**LOC101834409 Cytochrome b-c1 complex subunit 2 mitochondrial in Mesocricetus auratus**

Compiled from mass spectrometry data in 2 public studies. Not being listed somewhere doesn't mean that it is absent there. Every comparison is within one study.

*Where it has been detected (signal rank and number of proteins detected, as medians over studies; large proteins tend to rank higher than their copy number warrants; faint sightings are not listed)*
inferior colliculus | #110 of 5000 (1 study)
BHK-21 cells | #340 of 7000 (1 study)

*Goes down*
4 °C cold exposure vs 37 °C [hamster BHK-21 fibroblast cells]: 1.3-fold (n=4)